**INHCA, Inhibitor of carbonic anhydrase in Bos taurus**

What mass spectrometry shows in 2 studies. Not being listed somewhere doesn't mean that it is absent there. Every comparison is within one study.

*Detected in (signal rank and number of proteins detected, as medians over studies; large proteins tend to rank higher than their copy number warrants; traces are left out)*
cottage cheese (microbial community with Bos taurus); no. 370 of 700 (1 study)
sperm; no. 1100 of 1700 (1 study)

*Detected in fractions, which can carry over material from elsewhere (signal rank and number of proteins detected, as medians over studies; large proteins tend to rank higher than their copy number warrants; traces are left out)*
seminal plasma, extracellular vesicles; no. 440 of 1800 (1 study)